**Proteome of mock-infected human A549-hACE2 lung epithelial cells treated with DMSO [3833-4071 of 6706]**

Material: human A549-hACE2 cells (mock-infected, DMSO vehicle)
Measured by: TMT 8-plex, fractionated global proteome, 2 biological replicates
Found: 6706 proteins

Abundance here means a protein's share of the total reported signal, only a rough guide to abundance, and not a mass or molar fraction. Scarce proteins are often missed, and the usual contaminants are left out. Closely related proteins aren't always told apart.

3833. VANGL1, Vang-like protein 1 | 48 ppm
3834. S100A3, Protein S100-A3 | 48 ppm
3835. METTL1, tRNA (guanine-N(7)-)-methyltransferase | 48 ppm
3836. PKD2, Polycystin-2 | 48 ppm
3837. PPIC, Peptidyl-prolyl cis-trans isomerase C | 48 ppm
3838. EFR3A, Protein EFR3 homolog A | 48 ppm
3839. SERINC3, Serine incorporator 3 | 48 ppm
3840. KATNB1, Katanin p80 WD40 repeat-containing subunit B1 | 48 ppm
3841. NECAP2, Adaptin ear-binding coat-associated protein 2 | 48 ppm
3842. MIOS, GATOR2 complex protein MIOS | 48 ppm
3843. RIOX2, Ribosomal oxygenase 2 | 48 ppm
3844. RRP15, RRP15-like protein | 48 ppm
3845. PALM, Paralemmin-1 | 48 ppm
3846. RPUSD2, Pseudouridylate synthase RPUSD2 | 48 ppm
3847. PSMF1, Proteasome inhibitor PI31 subunit | 48 ppm
3848. SETD2, Histone-lysine N-methyltransferase SETD2 | 48 ppm
3849. STAT2, Signal transducer and activator of transcription 2 | 48 ppm
3850. SAR1B, Small COPII coat GTPase SAR1B | 48 ppm
3851. NARS2, Asparaginyl-tRNA synthetase | 48 ppm
3852. SRFBP1, Serum response factor-binding protein 1 | 48 ppm
3853. TRIM24, Transcription intermediary factor 1-alpha | 48 ppm
3854. RPS6KB1, Ribosomal protein S6 kinase beta-1 | 48 ppm
3855. FHL1, Four and a half LIM domains protein 1 | 48 ppm
3856. UBAC1, Ubiquitin-associated domain-containing protein 1 | 48 ppm
3857. UBQLN2, Ubiquilin-2 | 48 ppm
3858. MID1IP1, Mid1-interacting protein 1 | 48 ppm
3859. KIF3A, Kinesin-like protein KIF3A | 48 ppm
3860. NELFA, Negative elongation factor A | 48 ppm
3861. DHRS1, Dehydrogenase/reductase SDR family member 1 | 48 ppm
3862. BABAM1, BRISC and BRCA1-A complex member 1 | 48 ppm
3863. EP400, E1A-binding protein p400 | 48 ppm
3864. TUSC3, Dolichyl-diphosphooligosaccharide--protein glycosyltransferase subunit TUSC3 | 48 ppm
3865. CFAP418, Cilia- and flagella-associated protein 418 | 48 ppm
3866. ARHGAP21, Rho GTPase-activating protein 21 | 48 ppm
3867. LPCAT3, Lysophospholipid acyltransferase 5 | 48 ppm
3868. H2AX, Histone H2AX | 48 ppm
3869. PPFIBP2, Liprin-beta-2 | 48 ppm
3870. CDK7, Cyclin-dependent kinase 7 | 48 ppm
3871. GHDC, GH3 domain-containing protein | 48 ppm
3872. POGLUT1, Protein O-glucosyltransferase 1 | 48 ppm
3873. CTU2, Cytoplasmic tRNA 2-thiolation protein 2 | 48 ppm
3874. JUND, Transcription factor JunD | 48 ppm
3875. SSR4, Translocon-associated protein subunit delta | 48 ppm
3876. UBE2D3, Ubiquitin-conjugating enzyme E2 D3 | 48 ppm
3877. DDX59, Probable ATP-dependent RNA helicase DDX59 | 48 ppm
3878. TNS1, Tensin-1 | 48 ppm
3879. ZBED1, E3 SUMO-protein ligase ZBED1 | 47 ppm
3880. GSPT2, Eukaryotic peptide chain release factor GTP-binding subunit ERF3B | 47 ppm
3881. INTS6, Integrator complex subunit 6 | 47 ppm
3882. MEAK7, MTOR-associated protein MEAK7 | 47 ppm
3883. PTS, 6-pyruvoyl tetrahydrobiopterin synthase | 47 ppm
3884. SLC16A1, Monocarboxylate transporter 1 | 47 ppm
3885. FARP1, FERM, ARHGEF and pleckstrin domain-containing protein 1 | 47 ppm
3886. PCLAF, PCNA-associated factor | 47 ppm
3887. NCAPD3, Condensin-2 complex subunit D3 | 47 ppm
3888. GRAMD1B, Protein Aster-B | 47 ppm
3889. ZMYND11, Zinc finger MYND domain-containing protein 11 | 47 ppm
3890. RNGTT, mRNA-capping enzyme | 47 ppm
3891. FBLN1, Fibulin-1 | 47 ppm
3892. TAOK2, Serine/threonine-protein kinase TAO2 | 47 ppm
3893. PTBP3, Polypyrimidine tract-binding protein 3 | 47 ppm
3894. CYP4F11, Cytochrome P450 4F11 | 47 ppm
3895. PRRC2B, Protein PRRC2B | 47 ppm
3896. MRPL20, Large ribosomal subunit protein bL20m | 47 ppm
3897. CHLSN, Protein cholesin | 47 ppm
3898. COMMD6, COMM domain-containing protein 6 | 47 ppm
3899. TBC1D17, TBC1 domain family member 17 | 47 ppm
3900. MRPL57, Large ribosomal subunit protein mL63 | 47 ppm
3901. RILPL1, RILP-like protein 1 | 47 ppm
3902. SAP30, Histone deacetylase complex subunit SAP30 | 47 ppm
3903. PREPL, Prolyl endopeptidase-like | 47 ppm
3904. UBR1, E3 ubiquitin-protein ligase UBR1 | 47 ppm
3905. C8orf33, UPF0488 protein C8orf33 | 47 ppm
3906. POLD2, DNA polymerase delta subunit 2 | 47 ppm
3907. COMMD8, COMM domain-containing protein 8 | 47 ppm
3908. SIRT1, NAD-dependent protein deacetylase sirtuin-1 | 47 ppm
3909. CFAP298, Cilia- and flagella-associated protein 298 | 47 ppm
3910. MEA1, Male-enhanced antigen 1 | 47 ppm
3911. MRPS28, Small ribosomal subunit protein bS1m | 47 ppm
3912. SLC7A11, Cystine/glutamate transporter | 47 ppm
3913. DDX3Y, ATP-dependent RNA helicase DDX3Y | 47 ppm
3914. CANT1, Soluble calcium-activated nucleotidase 1 | 47 ppm
3915. GPATCH8, G patch domain-containing protein 8 | 47 ppm
3916. UAP1, UDP-N-acetylhexosamine pyrophosphorylase | 47 ppm
3917. RPUSD4, Pseudouridylate synthase RPUSD4, mitochondrial | 47 ppm
3918. WDR70, WD repeat-containing protein 70 | 47 ppm
3919. FDX1, Adrenodoxin, mitochondrial | 46 ppm
3920. PPOX, Protoporphyrinogen oxidase | 46 ppm
3921. ERBB2, Receptor tyrosine-protein kinase erbB-2 | 46 ppm
3922. EEF2K, Eukaryotic elongation factor 2 kinase | 46 ppm
3923. FCHO2, F-BAR domain only protein 2 | 46 ppm
3924. MYCBP2, E3 ubiquitin-protein ligase MYCBP2 | 46 ppm
3925. NDUFAF3, NADH dehydrogenase [ubiquinone] 1 alpha subcomplex assembly factor 3 | 46 ppm
3926. TNFRSF1A, Tumor necrosis factor receptor superfamily member 1A | 46 ppm
3927. STK10, Serine/threonine-protein kinase 10 | 46 ppm
3928. PLEKHA6, Pleckstrin homology domain-containing family A member 6 | 46 ppm
3929. CASKIN2, Caskin-2 | 46 ppm
3930. BCAR1, Breast cancer anti-estrogen resistance protein 1 | 46 ppm
3931. NSD2, Histone-lysine N-methyltransferase NSD2 | 46 ppm
3932. IL6ST, Interleukin-6 receptor subunit beta | 46 ppm
3933. NT5C, 5'(3')-deoxyribonucleotidase, cytosolic type | 46 ppm
3934. SEC61B, Protein transport protein Sec61 subunit beta | 46 ppm
3935. RIOX1, Ribosomal oxygenase 1 | 46 ppm
3936. CCNT1, Cyclin-T1 | 46 ppm
3937. RAB8B, Ras-related protein Rab-8B | 46 ppm
3938. RAB5A, Ras-related protein Rab-5A | 46 ppm
3939. RPA3, Replication protein A 14 kDa subunit | 46 ppm
3940. KIF1C, Kinesin-like protein KIF1C | 46 ppm
3941. PPM1F, Protein phosphatase 1F | 46 ppm
3942. PAXBP1, PAX3- and PAX7-binding protein 1 | 46 ppm
3943. KAT7, Histone acetyltransferase KAT7 | 46 ppm
3944. LYN, Tyrosine-protein kinase Lyn | 46 ppm
3945. LCLAT1, Lysocardiolipin acyltransferase 1 | 46 ppm
3946. EMP3, Epithelial membrane protein 3 | 46 ppm
3947. UAP1L1, UDP-N-acetylhexosamine pyrophosphorylase-like protein 1 | 46 ppm
3948. GK3/GK, Glycerol kinase 3 | 46 ppm
3949. INA, Alpha-internexin | 46 ppm
3950. TMEM109, Voltage-gated monoatomic cation channel TMEM109 | 46 ppm
3951. IVD, Isovaleryl-CoA dehydrogenase, mitochondrial | 46 ppm
3952. MTERF3, Transcription termination factor 3, mitochondrial | 46 ppm
3953. CLEC16A, Protein CLEC16A | 46 ppm
3954. DAPK3, Death-associated protein kinase 3 | 46 ppm
3955. LPIN1/LPIN2, Phosphatidate phosphatase LPIN1 | 46 ppm
3956. BORCS6, BLOC-1-related complex subunit 6 | 46 ppm
3957. SDR39U1, Epimerase family protein SDR39U1 | 46 ppm
3958. HAX1, HCLS1-associated protein X-1 | 46 ppm
3959. CRLF3, Cytokine receptor-like factor 3 | 46 ppm
3960. NT5C3B, 7-methylguanosine phosphate-specific 5'-nucleotidase | 46 ppm
3961. SLC39A14, Metal cation symporter ZIP14 | 46 ppm
3962. M0R2C6, serine--tRNA ligase | 46 ppm
3963. EHMT2, Histone-lysine N-methyltransferase EHMT2 | 46 ppm
3964. UIMC1, BRCA1-A complex subunit RAP80 | 46 ppm
3965. ARL6IP4, ADP-ribosylation factor-like protein 6-interacting protein 4 | 46 ppm
3966. TEAD1/TEAD4/TEAD3, Transcriptional enhancer factor TEF-1 | 45 ppm
3967. TERF2, Telomeric repeat-binding factor 2 | 45 ppm
3968. RAMAC/RAMACL, RNA guanine-N7 methyltransferase activating subunit | 45 ppm
3969. OPA3, Optic atrophy 3 protein | 45 ppm
3970. GSTM3, Glutathione S-transferase Mu 3 | 45 ppm
3971. ORC1, Origin recognition complex subunit 1 | 45 ppm
3972. EPS8L3, Epidermal growth factor receptor kinase substrate 8-like protein 3 | 45 ppm
3973. ADGRE5, Adhesion G protein-coupled receptor E5 | 45 ppm
3974. OARD1, ADP-ribose glycohydrolase OARD1 | 45 ppm
3975. STK26, Serine/threonine-protein kinase 26 | 45 ppm
3976. MGAT2, Alpha-1,6-mannosyl-glycoprotein 2-beta-N-acetylglucosaminyltransferase | 45 ppm
3977. SPC25, Kinetochore protein Spc25 | 45 ppm
3978. PTK2B, Protein-tyrosine kinase 2-beta | 45 ppm
3979. MMTAG2, Multiple myeloma tumor-associated protein 2 | 45 ppm
3980. QTRT1, Queuine tRNA-ribosyltransferase catalytic subunit 1 | 45 ppm
3981. ATPAF1, ATP synthase mitochondrial F1 complex assembly factor 1 | 45 ppm
3982. KIN, DNA/RNA-binding protein KIN17 | 45 ppm
3983. CD38, ADP-ribosyl cyclase/cyclic ADP-ribose hydrolase 1 | 45 ppm
3984. RIPK2, Receptor-interacting serine/threonine-protein kinase 2 | 45 ppm
3985. CRYZL1, Quinone oxidoreductase-like protein 1 | 45 ppm
3986. CTBP1, C-terminal-binding protein 1 | 45 ppm
3987. SUZ12, Polycomb protein SUZ12 | 45 ppm
3988. PLEKHG3, Pleckstrin homology domain-containing family G member 3 | 45 ppm
3989. RAB4B, Ras-related protein Rab-4B | 45 ppm
3990. GPX2, Glutathione peroxidase 2 | 45 ppm
3991. PLAU, Urokinase-type plasminogen activator | 45 ppm
3992. TRIM65, E3 ubiquitin-protein ligase TRIM65 | 45 ppm
3993. RNF181, E3 ubiquitin-protein ligase RNF181 | 45 ppm
3994. TMEM11, Transmembrane protein 11, mitochondrial | 45 ppm
3995. RRM2B, Ribonucleoside-diphosphate reductase subunit M2 B | 45 ppm
3996. PHLDA1, Pleckstrin homology-like domain family A member 1 | 45 ppm
3997. MICOS13, MICOS complex subunit MIC13 | 45 ppm
3998. IMPA2, Inositol monophosphatase 2 | 45 ppm
3999. DRAP1, Dr1-associated corepressor | 45 ppm
4000. DENND10/DENND10P1, DENN domain-containing protein 10 | 45 ppm
4001. FXN, Frataxin, mitochondrial | 45 ppm
4002. FIP1L1, Pre-mRNA 3'-end-processing factor FIP1 | 45 ppm
4003. CADM1, Cell adhesion molecule 1 | 45 ppm
4004. STK39, STE20/SPS1-related proline-alanine-rich protein kinase | 45 ppm
4005. CPSF4, Cleavage and polyadenylation specificity factor subunit 4 | 45 ppm
4006. CNTNAP3B, Contactin-associated protein-like 3B | 45 ppm
4007. MYO5C, Unconventional myosin-Vc | 45 ppm
4008. DMXL2, DmX-like protein 2 | 45 ppm
4009. BLTP3B, Bridge-like lipid transfer protein family member 3B | 45 ppm
4010. HLA-A, HLA class I histocompatibility antigen, A alpha chain | 45 ppm
4011. LEO1, RNA polymerase-associated protein LEO1 | 45 ppm
4012. WAPL, Wings apart-like protein homolog | 44 ppm
4013. ANAPC5, Anaphase-promoting complex subunit 5 | 44 ppm
4014. LENG8, Leukocyte receptor cluster member 8 | 44 ppm
4015. POLR3B, DNA-directed RNA polymerase III subunit RPC2 | 44 ppm
4016. PLOD1, Procollagen-lysine,2-oxoglutarate 5-dioxygenase 1 | 44 ppm
4017. COX7B, Cytochrome c oxidase subunit 7B, mitochondrial | 44 ppm
4018. CHCHD1, Small ribosomal subunit protein mS37 | 44 ppm
4019. WRNIP1, ATPase WRNIP1 | 44 ppm
4020. MAP7D1, MAP7 domain-containing protein 1 | 44 ppm
4021. PRTFDC1, Phosphoribosyltransferase domain-containing protein 1 | 44 ppm
4022. POLA2, DNA polymerase alpha subunit B | 44 ppm
4023. SPCS3, Signal peptidase complex subunit 3 | 44 ppm
4024. REXO4, RNA exonuclease 4 | 44 ppm
4025. LMF2, Lipase maturation factor 2 | 44 ppm
4026. ASRGL1, Isoaspartyl peptidase/L-asparaginase | 44 ppm
4027. NOSTRIN, Nostrin | 44 ppm
4028. TIA1, Cytotoxic granule associated RNA binding protein TIA1 | 44 ppm
4029. COQ6, Ubiquinone biosynthesis monooxygenase COQ6, mitochondrial | 44 ppm
4030. GLT8D1, Glycosyltransferase 8 domain-containing protein 1 | 44 ppm
4031. FBXL18, F-box/LRR-repeat protein 18 | 44 ppm
4032. FAM20B, Glycosaminoglycan xylosylkinase | 44 ppm
4033. AGTRAP, Type-1 angiotensin II receptor-associated protein | 44 ppm
4034. KCTD15, BTB/POZ domain-containing protein KCTD15 | 44 ppm
4035. FPGT, Fucose-1-phosphate guanylyltransferase | 44 ppm
4036. RAB23, Ras-related protein Rab-23 | 44 ppm
4037. IFIT5, Interferon-induced protein with tetratricopeptide repeats 5 | 44 ppm
4038. TRAM1, Translocating chain-associated membrane protein 1 | 44 ppm
4039. NHP2, H/ACA ribonucleoprotein complex subunit 2 | 44 ppm
4040. WDR6, tRNA (34-2'-O)-methyltransferase regulator WDR6 | 44 ppm
4041. PRIM2, DNA primase large subunit | 44 ppm
4042. SMG9, Nonsense-mediated mRNA decay factor SMG9 | 44 ppm
4043. PLXNA1, Plexin-A1 | 44 ppm
4044. RABAC1, Prenylated Rab acceptor protein 1 | 43 ppm
4045. CERS2, Ceramide synthase 2 | 43 ppm
4046. TRPM4, Transient receptor potential cation channel subfamily M member 4 | 43 ppm
4047. NSUN4, 5-cytosine rRNA methyltransferase NSUN4 | 43 ppm
4048. SUN2, SUN domain-containing protein 2 | 43 ppm
4049. TMCO1, Calcium load-activated calcium channel | 43 ppm
4050. PCNT, Pericentrin | 43 ppm
4051. ZNF318, Zinc finger protein 318 | 43 ppm
4052. TNFRSF10B, Tumor necrosis factor receptor superfamily member 10B | 43 ppm
4053. DKK1, Dickkopf-related protein 1 | 43 ppm
4054. C15orf40, UPF0235 protein C15orf40 | 43 ppm
4055. Mgu, Uroporphyrinogen-III synthase | 43 ppm
4056. INTS2, Integrator complex subunit 2 | 43 ppm
4057. ALG2, Alpha-1,3/1,6-mannosyltransferase ALG2 | 43 ppm
4058. COQ7, NADPH-dependent 3-demethoxyubiquinone 3-hydroxylase, mitochondrial | 43 ppm
4059. SLC4A7, Anion exchange protein | 43 ppm
4060. SETDB1, Histone-lysine N-methyltransferase SETDB1 | 43 ppm
4061. PPP2R1B, Serine/threonine-protein phosphatase 2A 65 kDa regulatory subunit A beta isoform | 43 ppm
4062. SYNPO2, Synaptopodin-2 | 43 ppm
4063. CHID1, Chitinase domain-containing protein 1 | 43 ppm
4064. GPX4, Phospholipid hydroperoxide glutathione peroxidase GPX4 | 43 ppm
4065. CAPN7, Calpain-7 | 43 ppm
4066. EPM2AIP1, EPM2A-interacting protein 1 | 43 ppm
4067. DDB2, DNA damage-binding protein 2 | 43 ppm
4068. TSEN2, tRNA-splicing endonuclease subunit Sen2 | 43 ppm
4069. TRAPPC3, Trafficking protein particle complex subunit 3 | 43 ppm
4070. DNAJC21, DnaJ homolog subfamily C member 21 | 43 ppm
4071. UBE2H, Ubiquitin-conjugating enzyme E2 H | 43 ppm